Title: Proteins of whole 6-day-old zebrafish larvae [1-319 of 959]

Whole zebrafish larvae were collected at 6 days post-fertilisation and lysed, and their proteins were identified by LC-MS/MS. The larvae came from a stable transgenic line in which a ubiquitously expressed set of artificial microRNAs lowers c9orf72 expression, and from their wild-type siblings, both pooled here. Reduced C9orf72 function is linked to amyotrophic lateral sclerosis and frontotemporal dementia.

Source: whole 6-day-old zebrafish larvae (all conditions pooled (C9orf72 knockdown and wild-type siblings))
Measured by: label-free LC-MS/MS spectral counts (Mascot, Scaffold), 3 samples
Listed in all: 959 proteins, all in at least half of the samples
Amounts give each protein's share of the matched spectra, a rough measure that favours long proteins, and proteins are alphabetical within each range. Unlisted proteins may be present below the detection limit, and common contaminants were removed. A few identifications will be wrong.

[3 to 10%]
titin isoform X1 (XP_021334746.1).

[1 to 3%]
Creatine kinase, muscle a (AAH65844.1); Atp2a1 protein (AAH85636.1); Opsin-1, short-wave-sensitive 1 (opn1sw1); titin (XP_021334745.1).

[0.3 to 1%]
Ppia protein, partial (AAH62863.1); Heat shock protein 5 (AAH63946.1); Type I cytokeratin, enveloping layer (AAH65653.1); Krt4 protein (AAH66728.1); Tubulin, alpha 8 like 4 (AAH67567.1); Si:dkeyp-113d7.4 protein, partial (AAI16530.1); A2ml protein, partial (AAI25960.1); tubulin, beta, 2 (AAQ97859.1); beta B1-crystallin (AAY18968.1); Actin, cytoplasmic 1 (actba/actbb); Adenylosuccinate synthetase isozyme 1 (adss1); Elongation factor 1-alpha (eef1a).
Elongation factor 2b (eef2b); Glyceraldehyde-3-phosphate dehydrogenase (gapdh); Small ribosomal subunit protein RACK1 (gnb2l1); ATP synthase subunit beta, mitochondrial (NP_001019600.2); apolipoprotein Bb, tandem duplicate 1 precursor (NP_001025233.1); ATP synthase subunit alpha, mitochondrial (NP_001070823.1); heat shock cognate 71 kDa protein (NP_001103873.1); myomesin 1a (NP_001154812.1); peptidyl-prolyl cis-trans isomerase A (NP_001315353.1); uncharacterized protein LOC334269 (NP_001333132.1); nucleoside diphosphate kinase B (NP_571002.1); aconitate hydratase, mitochondrial (NP_944590.1).
isocitrate dehydrogenase (NP_955858.1); parvalbumin isoform 1d (NP_991135.1); aldolase a, fructose-bisphosphate, b (NP_998380.1); Parvalbumin-2 (pvalb2); myomesin-2 (XP_003201626.4); creatine kinase M-type isoform X1 (XP_005157650.1); filamin-A isoform X1 (XP_021330198.1).

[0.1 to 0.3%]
Sb:cb825 protein, partial (AAH44524.1); Actin, alpha 1, skeletal muscle (AAH45406.1); Calrl protein (AAH46906.1); Heterogeneous nuclear ribonucleoprotein A/B (AAH48898.1); Rplp0 protein (AAH49058.1); Zgc:172187 protein, partial (AAH49473.1); AAH55625.1; Hnrpa0 protein, partial (AAH56530.1); Actinin alpha 3b (AAH65595.1); Bsg protein (AAH65623.1); Pgk1 protein (AAH65888.1); WD repeat domain 1 (AAH66764.1); Solute carrier family 25 (mitochondrial carrier (AAH67565.1); Gdi2 protein (AAH73176.1); Zgc:153863 protein, partial (AAH74056.1); Serpina1 protein, partial (AAH75902.1); Glucose phosphate isomerase a (AAH83507.1); LOC553473 protein, partial (AAH95756.1); Aldh2b protein (AAI16560.1); Scinderin like a (AAI16608.2).
AAI24136.1; Crystallin, gamma M2d4 (AAI42759.1); LOC557419 protein, partial (AAI50361.1); Crygmx protein (AAI50441.1); Hbae1 protein (AAI54183.1); Acadvl protein (AAI55202.1); Rpl3 protein (AAI64784.1); Tkt protein (AAI65166.1); Zgc:192851 protein (AAI65763.1); aldolase A (AAN04476.1); ribosomal protein S3 (AAQ94564.1); beta A1-2-crystallin (AAY18967.1); voltage-dependent anion channel 2 (AAY87905.1); Acetyl-CoA acetyltransferase, mitochondrial (acat1); Adenylosuccinate synthetase isozyme 2 (adss2); Aerolysin-like protein (aep1); Delta-1-pyrroline-5-carboxylate dehydrogenase, mitochondrial (aldh4a1); 4-trimethylaminobutyraldehyde dehydrogenase A (aldh9a1a); Fructose-bisphosphate aldolase B (aldob); Betaine--homocysteine S-methyltransferase 1 (bhmt).
lamin B2 (CAB41015.1); Catalase (cat); Gamma-crystallin N-B (crygnb); Citrate synthase, mitochondrial (cs); Dolichyl-diphosphooligosaccharide--protein glycosyltransferase 48 kDa subunit (ddost); Dihydropyrimidinase-related protein 3 (dpysl3); Elongation factor 1-gamma (eef1g); Fatty acid-binding protein 10-A, liver basic (fabp10a); Glyceraldehyde-3-phosphate dehydrogenase 2 (gapdh-2); Guanine nucleotide-binding protein G(I)/G(S)/G(T) subunit beta-1 (gnb1); Heat shock protein HSP 90-beta (hsp90ab1); Hypoxia up-regulated protein 1 (hyou1); L-lactate dehydrogenase A chain (ldha); L-lactate dehydrogenase B-A chain (ldhba); MARCKS-related protein 1-B (marcksl1b); Cytochrome c oxidase subunit 2 (mt-co2); voltage-dependent anion-selective channel protein 1 (NP_001001404.1); crystallin, beta A2a (NP_001002049.1); gastrotropin (NP_001002076.1); methylmalonate-semialdehyde dehydrogenase [acylating], mitochondrial (NP_001002374.1).
peroxiredoxin-2 (NP_001002468.1); pyruvate kinase isozymes M1/M2 (NP_001003488.1); uncharacterized protein LOC445282 precursor (NP_001003737.1); adenylate kinase isoenzyme 1 (NP_001003993.1); beta-crystallin A4 (NP_001018135.1); dihydropyrimidinase-related protein 5 (NP_001018159.1); dihydropyrimidinase-related protein 2 (NP_001018353.1); fascin (NP_001070028.1); ATPase sarcoplasmic/endoplasmic reticulum Ca2+ transporting 1, like (NP_001071001.1); spectrin alpha chain, non-erythrocytic 1 (NP_001091958.1); apolipoprotein A-I (NP_001093614.2); uncharacterized protein LOC322327 precursor (NP_001124058.1); puromycin-sensitive aminopeptidase (NP_001157499.1); clathrin, heavy chain b (Hc) (NP_001181907.1); cytosolic 10-formyltetrahydrofolate dehydrogenase (NP_001185701.1); malate dehydrogenase 1Aa, cytoplasmic isoform 2 precursor (NP_001296452.1); hemoglobin, beta embryonic 1.3 (NP_001352192.1); fatty acid binding protein 7, brain, a (NP_571680.1); ATPase Na+/K+ transporting subunit beta 1a (NP_571743.3); Na+/K+ -ATPase alpha 1 subunit (NP_571761.1).
brain creatine kinase b (NP_775329.1); ADP/ATP translocase 2 (NP_775354.1); dolichyl-diphosphooligosaccharide--protein glycosyltransferase subunit 1 precursor (NP_922916.1); adenylyl cyclase-associated protein 1 (NP_956203.1); aspartate aminotransferase 2 (NP_956283.1); 40S ribosomal protein S19 (NP_957044.1); oxoglutarate (alpha-ketoglutarate) dehydrogenase (lipoamide) (NP_957073.2); 40S ribosomal protein S9 (NP_957146.1); phosphoglucomutase-1 (NP_957319.1); V-type proton ATPase catalytic subunit A (NP_957429.1); stress-70 protein, mitochondrial (NP_958483.2); 4-aminobutyrate aminotransferase, mitochondrial (NP_958906.2); alcohol dehydrogenase 8b (NP_982285.1); alpha-aminoadipic semialdehyde dehydrogenase (NP_997889.1); parvalbumin isoform 1c (NP_997948.2); tubulin alpha-1D chain (NP_998195.1); ubiquitin-like modifier-activating enzyme 1 (NP_998227.1); malate dehydrogenase, mitochondrial (NP_998296.1); phosphoenolpyruvate carboxykinase (NP_998357.1); guanine nucleotide binding protein (G protein), beta polypeptide 3b (NP_998367.1).
40S ribosomal protein S2 (NP_998444.1); protein disulfide-isomerase precursor (NP_998529.3); Red-sensitive opsin-2 (opn1lw2); Green-sensitive opsin-1 (opn1mw1); Prothymosin alpha-B (ptmab); Ras-related protein Rap-1b (rap1b); Rhodopsin (rho); Retinoid isomerohydrolase (rpe65a); Large ribosomal subunit protein uL14 (rpl23); Small ribosomal subunit protein eS1 (rps3a); Small ribosomal subunit protein eS4 (rps4x); Small ribosomal subunit protein eS7 (rps7); Small ribosomal subunit protein eS8 (rps8); Small ribosomal subunit protein uS2 (rpsa); Succinate dehydrogenase [ubiquinone] flavoprotein subunit, mitochondrial (sdha); Staphylococcal nuclease domain-containing protein 1 (snd1); Superoxide dismutase [Cu-Zn] (sod1); Triosephosphate isomerase B (tpi1b); Tropomyosin alpha-1 chain (tpma); Synaptic vesicle membrane protein VAT-1 homolog (vat1).
Transitional endoplasmic reticulum ATPase (vcp); histidine-rich glycoprotein (XP_001922687.3); heterogeneous nuclear ribonucleoprotein U-like protein 1 isoform X1 (XP_003198760.1); voltage-dependent anion-selective channel protein 3 isoform X2 (XP_005166801.1); 60S ribosomal protein L9 isoform X2 (XP_005170964.1); ryanodine receptor 3 isoform X1 (XP_009293048.1); uncharacterized protein si:ch211-93f2.1 (XP_021326380.1); carboxylesterase 2-like isoform X2 (XP_021328943.1); immunoglobulin-like and fibronectin type III domain-containing protein 1 (XP_021332948.1); 14-3-3 protein beta/alpha-A (ywhaba).

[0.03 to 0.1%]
type II cytokeratin (AAF05847.1); Acyl-Coenzyme A dehydrogenase, C-4 to C-12 straight chain (AAH45911.1); Rpl12 protein (AAH49061.1); Tyrosine 3-monooxygenase/tryptophan 5-monooxygenase activation protein, iota polypeptide (AAH51156.1); Marcks protein, partial (AAH55217.1); Ube2l3l protein, partial (AAH56724.1); Protein disulfide isomerase associated 4 (AAH63979.1); Heat shock protein 4 (AAH65970.1); Cpa5 protein, partial (AAH65991.1); Setb protein (AAH66410.1); AAH66672.1; Ribophorin II (AAH66678.1); Sb:cb283 protein, partial (AAH67619.1); Lmnb1 protein, partial (AAH68414.1); Zgc:112160 protein, partial (AAH76035.1); CNDP dipeptidase 2 (metallopeptidase M20 family) (AAH76079.1); Succinate-CoA ligase, GDP-forming, alpha subunit (AAH76216.1); Ribosomal protein L7 (AAH85590.2); Elastase 2 like (AAH93119.1); AAI07848.1; Zgc:109868 protein (AAI29317.1); AAI52628.1; Nnt protein, partial (AAI52643.1); Rpl14 protein (AAI53437.1); Zgc:165344 protein (AAI54251.1); Coatomer protein complex, subunit beta 2 (AAI60653.1).
Copa protein (AAI62474.1); Pc protein (AAI62583.1); Myosin, heavy polypeptide 1, skeletal muscle (AAI63537.1); Clathrin, heavy polypeptide a (Hc) (AAI63714.1); Aldehyde dehydrogenase 1 family, member A2 (AAI63897.1); Txnl1 protein (AAI64656.1); Nsf protein (AAI65659.1); Ckmt2 protein (AAI71364.1); cell adhesion molecule NCAM (AAK38467.1); cathepsin, partial (AAN32912.1); programmed cell death 8 (AAQ97983.1); 60S ribosomal protein L6 (AAT68151.1); crystallin gamma EM2-2 (ABB99958.1); titin b (ABG48499.1); plasma membrane calcium ATPase 4 (ACB45514.1); ACZ28497.1; Sec24 family member C (ADF30257.1); DNA damage-binding protein 1 (AFI92852.1); Calr3a, partial (AJG05920.1); Calr, partial (AJG06014.1); Fructose-bisphosphate aldolase C-B (aldocb); Apolipoprotein A-Ia (apoa1a); Brain acid soluble protein 1 homolog (basp1); novel protein similar to vertebrate synaptophysin (SYP), partial (CAE50427.1); novel protein similar to elastase 2, partial (CAI21061.1); Calmodulin (calm1a).
novel protein similar to vertebrate nebulin (NEB), partial (CAQ15693.1); Coronin-1C-A (coro1ca); Dihydropyrimidine dehydrogenase [NADP(+)] (dpyd); Eukaryotic translation initiation factor 2 subunit 3 (eif2s3); Eukaryotic translation initiation factor 5A-1 (eif5a); Fatty acid binding protein 1-B.1 (fabp1b.1); Flotillin-2a (flot2a); Aspartate aminotransferase, mitochondrial (got2a); Interleukin enhancer-binding factor 2 homolog (ilf2); Laminin subunit gamma-1 (lamc1); MARCKS-related protein 1-A (marcksl1a); S-methyl-5'-thioadenosine phosphorylase (mtap); Microsomal triglyceride transfer protein large subunit (mttp); Major vault protein (mvp); Myosin regulatory light chain 2, skeletal muscle isoform A (mylpfa); Protein NDRG2 (ndrg2); Nectin 1b (nectin1b); ribosomal protein L5 (NP_001002106.1); arrestin-C (NP_001002405.1); crystallin, beta A1b (NP_001002586.1); propionyl-CoA carboxylase alpha chain, mitochondrial (NP_001002746.1); 60S ribosomal protein L18 (NP_001003432.1); zgc:92137 precursor (NP_001003729.1); NADH dehydrogenase [ubiquinone] flavoprotein 1, mitochondrial (NP_001003747.1); phosphoacetylglucosamine mutase (NP_001007054.1); NADH-ubiquinone oxidoreductase 75 kDa subunit, mitochondrial (NP_001007766.1).
thioredoxin-dependent peroxide reductase, mitochondrial (NP_001013478.3); S-formylglutathione hydrolase (NP_001017796.1); cold inducible RNA binding protein (NP_001017797.1); glycogen phosphorylase, muscle form (NP_001018464.1); bifunctional purine biosynthesis protein PURH (NP_001076265.2); nucleosome assembly protein 1-like 4 (NP_001082816.1); crystallin, beta B1, like 2 (NP_001093907.1); ryanodine receptor 1 (NP_001096041.1); F-box only protein 2 (NP_001107270.1); periplakin (NP_001131138.1); heterochromatin protein 1-binding protein 3 (NP_001186654.1); apolipoprotein D-like precursor (NP_001188277.1); ATP-dependent RNA helicase A (NP_001188373.1); eukaryotic translation initiation factor 3 subunit B (NP_001277022.1); uncharacterized protein LOC619255 precursor (NP_001296962.1); 60S ribosomal protein L17 (NP_001306579.1); FK506 binding protein 1A, 12kDa (NP_001315490.1); malate dehydrogenase 1Ab, peroxisomal isoform mdh1x (NP_001342472.1); complement component c3a precursor (NP_571317.1); ATPase Na+/K+ transporting subunit beta 2a (NP_571744.1); ATPase Na+/K+ transporting subunit alpha 3a (NP_571759.2); guanine nucleotide-binding protein G(t) subunit alpha-2 (NP_571944.1); 60 kDa heat shock protein, mitochondrial (NP_851847.1); hemoglobin alpha embryonic-3 (NP_898889.2); endoplasmin precursor (NP_937853.1); adenosylhomocysteinase (NP_954688.1).
tyrosine 3-monooxygenase/tryptophan 5-monooxygenase activation protein, beta polypeptide like (NP_955856.1); cell division control protein 42 homolog (NP_956159.1); uncharacterized protein LOC336637 (NP_956317.1); 116 kDa U5 small nuclear ribonucleoprotein component (NP_956802.2); galectin-1 (NP_956808.1); 26S proteasome non-ATPase regulatory subunit 2 (NP_956840.1); heterogeneous nuclear ribonucleoprotein L (NP_957393.1); tyrosine 3-monooxygenase/tryptophan 5-monooxygenase activation protein, theta polypeptide b (NP_958892.1); isocitrate dehydrogenase (NP_958907.1); calcium-binding mitochondrial carrier protein Aralar1 (NP_997947.1); succinate--CoA ligase (NP_998191.1); 3-ketoacyl-CoA thiolase, mitochondrial (NP_998217.1); aspartate aminotransferase, cytoplasmic (NP_998222.1); 40S ribosomal protein S20 (NP_998369.1); calnexin precursor (NP_998613.1); heterogeneous nuclear ribonucleoprotein Q (NP_999861.1); heat shock protein 4a (NP_999881.1); Obg-like ATPase 1 (ola1); Plastin-3 (pls3); Prothymosin alpha-A (ptmaa); GTP-binding nuclear protein Ran (ran); Histone-binding protein RBBP4 (rbbp4); Protein RCC2 homolog (rcc2); Large ribosomal subunit protein eL20 (rpl18a); Large ribosomal subunit protein eL19 (rpl19); Large ribosomal subunit protein uL2 (rpl8).
Small ribosomal subunit protein uS8 (rps15a); Small ribosomal subunit protein uS13 (rps18); Sorting and assembly machinery component 50 homolog A (samm50a); Serine--tRNA ligase, cytoplasmic (sars1); Methanethiol oxidase (selenbp1); Splicing factor 3B subunit 3 (sf3b3); Serine/arginine-rich splicing factor 1B (srsf1b/srsf1a); Protein SSUH2 homolog (ssuh2); Translationally-controlled tumor protein homolog (tpt1); mitochondrial 10-formyltetrahydrofolate dehydrogenase (XP_002661418.2); nodal modulator 1 (XP_002662361.1); protein ATP1B4 (XP_002664470.2); dihydropyrimidinase-related protein 2 (XP_003199094.1); prothymosin alpha (XP_005155974.1); villin-1 isoform X1 (XP_005167977.1); neutral alpha-glucosidase AB (XP_009289535.1); maltase-glucoamylase, intestinal (XP_017207468.1); IgGFc-binding protein isoform X1 (XP_017211774.2); filamin-B isoform X1 (XP_017213862.2); immunoglobulin-like and fibronectin type III domain containing 1, tandem duplicate 1 isoform X2 (XP_021332542.1); fumarylacetoacetase isoform X1 (XP_021333073.1); myb-like protein X (XP_685616.1); apolipoprotein B-100 (XP_694827.7).

Skeletal muscle dominates the list, with titin, muscle creatine kinase, the SERCA pump Atp2a1, parvalbumins and myomesins near the top, as expected for a larva that is largely trunk muscle. Spectral counts favour very long proteins, which helps place titin first. Other tissues also show up: cone opsins and beta B1-crystallin from the relatively large larval eyes, apolipoprotein Bb from yolk and liver, and keratins from the skin.